== ACACA (Acetyl-CoA carboxylase 1) in Homo sapiens [Q13085] (entries 1 to 241 of 964) ==

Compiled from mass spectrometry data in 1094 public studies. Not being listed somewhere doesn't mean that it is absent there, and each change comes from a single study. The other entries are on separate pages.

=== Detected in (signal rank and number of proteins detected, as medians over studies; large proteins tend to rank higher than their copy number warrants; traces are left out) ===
• cultured breast cell line  rank 26 of 6900 (1 study)
• GSC456 glioblastoma stem cells  rank 88 of 7000 (1 study)
• A549-hACE2 cells  rank 130 of 6700 (1 study)
• A549-hACE2 cells (Homo sapiens with Severe acute respiratory syndrome coronavirus 2)  rank 140 of 6700 (1 study)
• stem cell-derived cerebral organoids  rank 140 of 5600 (1 study)
• OCI-Ly1 cells  rank 180 of 7900 (1 study)
• cervical squamous cell carcinoma cells  rank 160 of 6300 (1 study)
• MEL202 R625G-DEG cells  rank 190 of 7900 (1 study)
• D283 Med cells  rank 210 of 9600 (1 study)
• iPSC-derived neuronal cells  rank 200 of 7600 (1 study)
• JJN-3 cells  rank 210 of 8400 (1 study)
• A549 cells (Homo sapiens with Simian adenovirus Y25 with Severe acute respiratory syndrome coronavirus 2)  rank 180 of 6400 (1 study)
• cancer cell lines  rank 220 of 6900 (2 studies, 200 to 250)
• NALM-6 cells  rank 260 of 8100 (1 study)
• giant cell tumor of bone cells  rank 250 of 7000 (1 study)
• thyroid  rank 130 of 1900 (1 study)
• Huh7 cells (Homo sapiens with MERS coronavirus)  rank 280 of 6900 (1 study)
• urothelial cells (Homo sapiens with BK polyomavirus)  rank 300 of 7500 (1 study)
• MCF7 and T47D cells  rank 300 of 7400 (1 study)
• HCCLM3 cells  rank 280 of 5800 (1 study)
• Calu-3 cells (Homo sapiens with Severe acute respiratory syndrome coronavirus 2)  rank 320 of 7400 (4 studies, 92 to 540)
• urothelial cells  rank 320 of 7500 (1 study)
• HFFF2 cells (Homo sapiens with Human betaherpesvirus 5)  rank 300 of 6800 (1 study)
• ovarian clear cell carcinoma cells  rank 290 of 6100 (1 study)
• low-grade serous ovarian cancer cells  rank 220 of 3400 (1 study)
• NCI-H929 cells  rank 360 of 8500 (1 study)
• SUIT-2.028 cells  rank 170 of 1700 (1 study)
• Hep3B2.1-7 cells  rank 320 of 6600 (1 study)
• MDA-MB-231-LM2 cells  rank 300 of 5600 (1 study)
• VCaP cells  rank 330 of 6300 (2 studies, 160 to 500)
• SNU-423 cells  rank 340 of 6600 (1 study)
• oral squamous cell carcinoma  rank 280 of 4600 (1 study)
• Calu-3 cells  rank 360 of 7400 (2 studies, 250 to 480)
• SW1990 cells  rank 350 of 7000 (1 study)
• SCaBER cells  rank 320 of 5400 (1 study)
• sperm  rank 280 of 4000 (7 studies, 120 to 2500)
• SNU-C5 cells (Homo sapiens with Escherichia coli)  rank 420 of 9100 (1 study)
• SNU-C5 cells  rank 410 of 8000 (1 study)
• NCI-H1568 cells  rank 390 of 7200 (1 study)
• renal proximal tubular epithelial cells (Homo sapiens with BK polyomavirus)  rank 410 of 7500 (1 study)
• Huh7 cells (Homo sapiens with SARS coronavirus)  rank 380 of 6500 (1 study)
• iPSC-derived neural cells  rank 430 of 8300 (1 study)
• KBM-7 cells  rank 420 of 7500 (1 study)
• embryonic stem cells  rank 420 of 7100 (6 studies, 91 to 2200)
• Panc 10.05 cells  rank 370 of 5500 (1 study)
• CHME3 cells  rank 310 of 3800 (1 study)
• bladder cancer cell lines  rank 370 of 4900 (1 study)
• embryoid bodies  rank 450 of 7200 (1 study)
• renal proximal tubular epithelial cells  rank 470 of 7500 (1 study)
• prefrontal cortex  rank 510 of 8500 (1 study)
• osteosarcoma cells  rank 460 of 7100 (1 study)
• bone marrow mesenchymal stem cells  rank 420 of 5500 (2 studies, 190 to 650)
• MOLT-4 cells  rank 420 of 5600 (2 studies, 200 to 650)
• naive pluripotent stem cells  rank 370 of 4300 (1 study)
• A549 cells (Homo sapiens with Influenza A virus)  rank 530 of 8600 (3 studies, 350 to 1200)
• SK-BR-3 cells  rank 430 of 5600 (3 studies, 270 to 3700)
• SK-N-BE(2) cells (Homo sapiens with Human alphaherpesvirus 3)  rank 440 of 5600 (1 study)
• RMG-1 cells  rank 300 of 2500 (1 study)
• 1BR3-hTERT cells  rank 520 of 7400 (1 study)
• 293T cells  rank 460 of 5400 (2 studies, 320 to 600)
• HBEC3-KT cells  rank 430 of 4600 (1 study)
• BT-549 cells  rank 520 of 5900 (4 studies, 98 to 2000)
• LNCaP AI cells  rank 550 of 6700 (1 study)
• induced pluripotent stem cells  rank 560 of 7000 (20 studies, middle half 380 to 920)
• retinal pigment epithelium  rank 580 of 7100 (1 study)
• BT-474 cells  rank 520 of 5800 (4 studies, 17 to 920)
• 293T cells (Homo sapiens with Severe acute respiratory syndrome coronavirus 2)  rank 600 of 7600 (1 study)
• 92-1 cells  rank 380 of 2900 (1 study)
• SW480 and SW620 cells  rank 430 of 3700 (1 study)
• SKOV3-IP1 cells  rank 560 of 6300 (1 study)
• A549 cells (Homo sapiens with Influenza B virus)  rank 520 of 5300 (1 study)
• K029A cells  rank 580 of 6600 (1 study)
• mammary epithelial and breast cancer cell lines  rank 470 of 4300 (1 study)
• OE33 cells  rank 490 of 4600 (2 studies, 310 to 670)
• SCC13 cells  rank 490 of 4400 (1 study)
• intestinal epithelial cell monolayers  rank 550 of 5500 (1 study)
• BxPC-3 cells  rank 430 of 3300 (3 studies, 420 to 1400)
• Caco-2 cells (Homo sapiens with Severe acute respiratory syndrome coronavirus 2)  rank 530 of 5100 (4 studies, 280 to 1700)
• LS180 cells  rank 780 of 11000 (1 study)
• iPS cells  rank 430 of 3400 (5 studies, 250 to 1400)
• HFFF2 cells  rank 620 of 6700 (1 study)
• LNCaP cells  rank 530 of 5000 (8 studies, middle half 390 to 900)
• SUIT-2 cells  rank 380 of 2500 (1 study)
• THP-1 macrophages (Homo sapiens with Vaccinia virus)  rank 660 of 7200 (1 study)
• GAMG cells  rank 650 of 7000 (2 studies, 450 to 850)
• 1321N1 cells  rank 810 of 11000 (1 study)
• LM2 cells  rank 680 of 7400 (1 study)
• SW1710 cells  rank 400 of 2500 (1 study)
• fibroblasts (Homo sapiens with human cytomegalovirus)  rank 650 of 6600 (1 study)
• UM-UC-3 cells  rank 520 of 4100 (2 studies, 290 to 760)
• kidney tubular epithelial cells  rank 790 of 9200 (1 study)
• osteoblasts  rank 700 of 7100 (1 study)
• H9 embryonic stem cells  rank 570 of 4600 (1 study)
• tumor pericytes  rank 640 of 5600 (1 study)
• differentiated neural progenitor cells  rank 660 of 5900 (1 study)
• HFFF-TERT fibroblasts (Homo sapiens with Human betaherpesvirus 5)  rank 720 of 7000 (2 studies, 660 to 790)
• N/TERT keratinocytes  rank 600 of 4700 (1 study)
• SUM159PT cells  rank 660 of 5600 (5 studies, 190 to 2200)
• NT2-D1 cells  rank 620 of 4800 (1 study)
• PC-3 and PC-3M cells  rank 460 of 2600 (1 study)
• liver sinusoidal endothelial cells  rank 740 of 6800 (1 study)
• Caco-2 cells  rank 620 of 4900 (6 studies, 360 to 3200)
• NB1 cells  rank 820 of 8300 (2 studies, 140 to 1500)
• LM3 cells  rank 660 of 5300 (1 study)
• bronchial epithelial cells  rank 680 of 5500 (1 study)
• cultured cancer cells  rank 840 of 8300 (1 study)
• HFFF-TERT fibroblasts (Homo sapiens with human cytomegalovirus)  rank 710 of 5800 (1 study)
• A549 cells  rank 760 of 6400 (25 studies, middle half 370 to 1400)
• MKN cells  rank 450 of 2200 (1 study)
• KYSE-270 cells  rank 860 of 8300 (1 study)
• endothelial cells  rank 630 of 4300 (1 study)
• organotypic epidermis  rank 790 of 6700 (1 study)
• PSN1 cells  rank 910 of 8900 (1 study)
• adipocytes  rank 590 of 3700 (2 studies, 14 to 1200)
• fibroblasts (Homo sapiens with Murine respirovirus)  rank 830 of 7300 (1 study)
• MRC-5 cells (Homo sapiens with Simian adenovirus Y25 with Severe acute respiratory syndrome coronavirus 2)  rank 750 of 5900 (1 study)
• enteroids  rank 780 of 6300 (1 study)
• OKF6/TERT1 cells  rank 640 of 4100 (1 study)
• NUGC cells  rank 470 of 2200 (1 study)
• NB4 cells  rank 700 of 4900 (2 studies, 570 to 830)
• bronchial epithelial cells (Homo sapiens with Severe acute respiratory syndrome-related coronavirus)  rank 750 of 5400 (1 study)
• TIG-3 cells  rank 830 of 6700 (1 study)
• bronchial epithelial cells (Homo sapiens with Severe acute respiratory syndrome coronavirus 2)  rank 740 of 5400 (1 study)
• SW1463 cells  rank 940 of 8600 (1 study)
• Ewing sarcoma cells  rank 880 of 7300 (1 study)
• A549 cells (Homo sapiens with Human adenovirus C serotype 5)  rank 780 of 5600 (1 study)
• SU.86.86 cells  rank 920 of 7900 (1 study)
• premotor cortex  rank 630 of 3700 (1 study)
• LS1034 cells  rank 920 of 7900 (1 study)
• mesangial cells  rank 860 of 6800 (1 study)
• KG-1 cells  rank 820 of 6000 (1 study)
• neuroblastoma cells  rank 650 of 3800 (1 study)
• cortical organoids  rank 740 of 4900 (4 studies, 650 to 1400)
• iPSC-derived cardiac cells  rank 880 of 6800 (1 study)
• foreskin fibroblasts  rank 770 of 5100 (2 studies, 610 to 920)
• HFFF-TERT fibroblasts  rank 900 of 6900 (2 studies, 860 to 930)
• OVCAR-8 cells  rank 840 of 6000 (1 study)
• COR-L24 cells  rank 1000 of 8500 (1 study)
• LUHMES cells  rank 760 of 4700 (2 studies, 670 to 850)
• neural stem cells  rank 1000 of 8400 (2 studies, 830 to 1200)
• HAP1 cells  rank 950 of 7100 (11 studies, middle half 420 to 1400)
• iPSC-derived neurons  rank 930 of 6800 (6 studies, 530 to 1200)
• SK-N-BE(2) cells  rank 920 of 6600 (2 studies, 440 to 1400)
• A2780 cells  rank 970 of 7300 (3 studies, 860 to 1200)
• Kasumi-1 cells  rank 820 of 5000 (2 studies, 650 to 980)
• UPMM2 cells  rank 630 of 3000 (1 study)
• brain microvascular endothelial cells  rank 810 of 4900 (5 studies, 780 to 1500)
• PNT1A cells  rank 850 of 5300 (1 study)
• HFFF-TERT fibroblasts (Homo sapiens with Vaccinia virus)  rank 970 of 6900 (2 studies, 950 to 990)
• MCF10A cells  rank 880 of 5600 (9 studies, middle half 820 to 1600)
• SET-2 cells  rank 910 of 5900 (1 study)
• iPSC-derived astrocytes (Homo sapiens with JC polyomavirus)  rank 1000 of 7600 (1 study)
• HT-29 cells  rank 1000 of 7100 (6 studies, 140 to 1200)
• HEL92.1.7 cells  rank 920 of 5800 (1 study)
• CHP-212 cells  rank 530 of 1900 (1 study)
• metastatic pancreatic ductal adenocarcinoma tumor  rank 1000 of 7000 (1 study)
• U251 cells  rank 900 of 5400 (3 studies, 550 to 1000)
• MUTZ-3 cells  rank 790 of 4200 (1 study)
• medulloblastoma tumor  rank 1100 of 8300 (1 study)
• H4 cells  rank 880 of 5100 (1 study)
• colorectal cancer organoids  rank 970 of 6200 (3 studies, 390 to 1100)
• KM12L4a cells  rank 930 of 5600 (1 study)
• ME-1 cells  rank 940 of 5800 (1 study)
• ChiPS4 cells  rank 770 of 3900 (1 study)
• AsPC-1 cells  rank 910 of 5300 (2 studies, 870 to 960)
• pancreatic cancer cells  rank 990 of 6300 (3 studies, 750 to 1700)
• MKN45 cells  rank 620 of 2400 (1 study)
• RS4;11 cells  rank 970 of 5800 (1 study)
• MIA PaCa-2 cells  rank 1000 of 6100 (9 studies, middle half 490 to 2000)
• bone marrow stromal stem cells  rank 790 of 3700 (1 study)
• WM239A cells  rank 1100 of 7200 (1 study)
• K562 cells  rank 1000 of 5900 (23 studies, middle half 560 to 1500)
• PLB-985 cells  rank 1000 of 5900 (1 study)
• PL-21 cells  rank 990 of 5700 (1 study)
• melanoma  rank 1100 of 7300 (3 studies, 890 to 2700)
• dermal microvascular endothelial cells  rank 1100 of 6700 (2 studies, 600 to 1600)
• CA1 region of hippocampus  rank 960 of 5300 (1 study)
• entorhinal cortex  rank 920 of 4800 (1 study)
• iPSC-derived podocytes  rank 780 of 3400 (1 study)
• HPAC cells  rank 870 of 4300 (2 studies, 470 to 1300)
• Expi293F cells  rank 780 of 3400 (1 study)
• perirhinal cortex  rank 940 of 4900 (1 study)
• Huh7 cells  rank 1100 of 7300 (10 studies, middle half 620 to 2000)
• A-498 cells  rank 980 of 5300 (2 studies, 470 to 1500)
• cultured adipocytes  rank 1100 of 6000 (1 study)
• 22Rv1 cells  rank 980 of 5100 (8 studies, middle half 650 to 1800)
• UPMM3 cells  rank 770 of 3200 (1 study)
• HEK293T cells (Homo sapiens with Human immunodeficiency virus 1)  rank 410 of 890 (1 study)
• Huh1 cells  rank 1000 of 5900 (2 studies, 300 to 1800)
• TT cells  rank 1200 of 8100 (1 study)
• pericytes  rank 1100 of 6500 (1 study)
• MCF7-TR cells  rank 790 of 3100 (1 study)
• SKM-1 cells  rank 1100 of 6000 (1 study)
• A549 cells (Homo sapiens with Severe acute respiratory syndrome coronavirus 2)  rank 900 of 4100 (4 studies, 420 to 1500)
• SK-MEL-28 cells  rank 1500 of 11000 (1 study)
• HCT116 cells  rank 1100 of 5600 (30 studies, middle half 520 to 1600)
• iPSC-derived microglia  rank 1100 of 6500 (3 studies, 380 to 3000)
• hCMEC/D3 cells  rank 1100 of 5500 (2 studies, 710 to 1400)
• iPSC-derived cortical neurons  rank 1100 of 5500 (2 studies, 400 to 1700)
• imBMEP-A cells  rank 860 of 3500 (1 study)
• trophoblast stem cells  rank 1000 of 5200 (2 studies, 430 to 1700)
• SK-OV-3 cells  rank 960 of 4400 (4 studies, 400 to 1500)
• ML-2 cells  rank 1100 of 5800 (1 study)
• induced neurons  rank 1100 of 5900 (5 studies, 790 to 1300)
• UT-7 cells  rank 1100 of 5900 (1 study)
• Hs 578T cells  rank 1100 of 5600 (2 studies, 450 to 1800)
• NCI-H292 cells  rank 660 of 2000 (1 study)
• HL-60 cells  rank 1100 of 5300 (5 studies, 240 to 1600)
• pluripotent stem cells  rank 1100 of 5600 (1 study)
• medulloblastoma  rank 1300 of 7700 (2 studies, 1100 to 1500)
• HLE-B3 cells  rank 1000 of 4600 (1 study)
• NCI-H2030 cells  rank 1100 of 5600 (2 studies, 980 to 1300)
• iPSC-derived retinal pigment epithelium  rank 1300 of 7600 (1 study)
• MDA-MB-468 cells  rank 1100 of 5600 (5 studies, 320 to 1600)
• adrenal gland  rank 1200 of 6300 (3 studies, 1000 to 2500)
• prostate cancer cells  rank 1400 of 8400 (2 studies, 1100 to 1600)
• Flp-In T-REx 293 cells  rank 1400 of 8300 (1 study)
• breast  rank 1200 of 5900 (3 studies, 510 to 2200)
• glioma stem cells  rank 1300 of 7000 (3 studies, 860 to 1300)
• T47D cells  rank 990 of 4300 (8 studies, middle half 320 to 1200)
• ARPE-19 cells  rank 1200 of 6600 (2 studies, 650 to 1800)
• LX-2 cells  rank 1300 of 7300 (2 studies, 1200 to 1500)
• pancreatic stellate cells  rank 1000 of 4200 (1 study)
• iPSC-derived cardioids  rank 1000 of 4600 (1 study)
• iPSC-derived cardiomyocyte differentiation culture  rank 1000 of 4400 (1 study)
• lung microvascular endothelial cells  rank 1000 of 4600 (1 study)
• trophectoderm stem cells  rank 850 of 3000 (1 study)
• gastric cancer cell lines  rank 1400 of 7500 (1 study)
• KG-1a cells  rank 1200 of 6000 (1 study)
• patient-derived tumoroids  rank 1300 of 6600 (1 study)
• H460 cells  rank 1300 of 6500 (1 study)
• pericytes (Homo sapiens with Human immunodeficiency virus 1 with Severe acute respiratory syndrome coronavirus 2)  rank 1300 of 6500 (1 study)
• lentoid bodies  rank 1500 of 8700 (1 study)
• iPSC-derived astrocytes  rank 1300 of 6800 (4 studies, 420 to 1900)
• MM6 cells  rank 1200 of 5900 (1 study)
• SIG-M5 cells  rank 1200 of 5800 (1 study)
• brown adipocytes  rank 880 of 3100 (1 study)
• neuroepithelial stem cells  rank 910 of 3200 (1 study)
• UMRC-2 cells  rank 780 of 2400 (1 study)
• T24 cells  rank 1100 of 4400 (4 studies, 970 to 1900)
• colon organoids  rank 1200 of 5400 (2 studies, 370 to 2000)